# Equus caballus F6Y457 Glyceraldehyde-3-phosphate dehydrogenase

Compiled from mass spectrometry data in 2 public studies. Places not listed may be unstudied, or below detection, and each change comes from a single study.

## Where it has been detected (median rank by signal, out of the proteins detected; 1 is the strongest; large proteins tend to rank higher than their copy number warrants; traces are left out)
- deep digital flexor tendon; rank 82 of 3900 (1 study)
- superficial digital flexor tendon; rank 120 of 4600 (1 study)
- common digital extensor tendon; rank 130 of 3800 (1 study)
- left ventricle; rank 1300 of 2700 (1 study)
- left atrium; rank 1400 of 3100 (1 study)
- right atrium; rank 1500 of 3000 (1 study)